irg-7 (Protein irg-7) in Caenorhabditis elegans

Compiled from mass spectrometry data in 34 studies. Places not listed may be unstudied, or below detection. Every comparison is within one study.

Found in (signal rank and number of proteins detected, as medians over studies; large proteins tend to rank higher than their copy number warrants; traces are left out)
- intestine	no. 29 of 2100 (1 study)
- young adult	no. 240 of 3000 (4 studies, 75 to 550)
- whole animal	no. 420 of 4700 (4 studies, 250 to 490)
- whole body	no. 670 of 4700 (11 studies, middle half 360 to 740)
- L4 larva	no. 740 of 3800 (2 studies, 280 to 1200)
- whole body (Caenorhabditis elegans with Salmonella enterica)	no. 220 of 320 (1 study)
- gravid adult	no. 870 of 3400 (1 study)
- adult worm	no. 690 of 2100 (1 study)
- whole organism	no. 1000 of 4100 (6 studies, 580 to 1400)
- larva	no. 950 of 3300 (1 study)
- whole worm	no. 640 of 1400 (1 study)
- dauer larva	no. 1900 of 3100 (1 study)

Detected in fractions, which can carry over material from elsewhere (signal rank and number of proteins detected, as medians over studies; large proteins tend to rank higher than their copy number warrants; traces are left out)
- whole animal, insoluble fraction	no. 440 of 3900 (1 study)
- whole-animal lysate, soluble fraction	no. 600 of 4000 (1 study)
- L4 larva, mitochondria	no. 1200 of 5900 (1 study)

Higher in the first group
- mobility class C vs mobility class B [single whole aged Caenorhabditis elegans worms]: 1.7-fold (n=10)
- L3 larvae (exiting dauer) vs dauer larvae [whole daf-2(e1370) mutant Caenorhabditis elegans larvae]: 8.8-fold (n=3)
- day 6 vs day 0, wild type [insoluble protein aggregates from Caenorhabditis elegans]: 2.5-fold (n=3)
- adult day 12 vs adult day 2, both control RNAi [whole adult Caenorhabditis elegans worms fed E. coli HT115]: 8.4-fold (n=5)
- ptl-1(ok621) knockout vs wild type [whole adult Caenorhabditis elegans worms at day 2]: 1.7-fold (n=3)
- rpn-6 RNAi vs empty vector RNAi [whole day 5 adult Caenorhabditis elegans worms]: 1.7-fold (n=3)

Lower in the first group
- ufd-3 mutant vs wild type [whole Caenorhabditis elegans worms]: 1.5-fold (n=3)
- daf-2(e1370) vs wild type, both at day 15 of adulthood [whole adult C. elegans worms]: 1.5-fold (n=4)
- tif-1A RNAi vs control RNAi at adult day 12 [whole adult Caenorhabditis elegans worms fed E. coli HT115]: 6.2-fold (n=5)
- Pseudomonas aeruginosa PA14 infection vs E. coli OP50 in npr-8 mutant worms [whole adult Caenorhabditis elegans npr-8 mutant worms]: 2.9-fold (n=5)

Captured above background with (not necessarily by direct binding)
- ENDU-2::EGFP pull-down vs control pull-down [anti-GFP immunoprecipitates from Caenorhabditis elegans animals]: quantified only in ENDU-2 IP (n=2)

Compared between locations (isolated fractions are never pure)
- gonad vs intestine, single-worm tissue [Caenorhabditis elegans]: quantified only in intestine, 1 worm (n=6)
- gonad vs intestine, tissue pooled from five worms [Caenorhabditis elegans]: quantified only in intestine, 5 worms (n=4)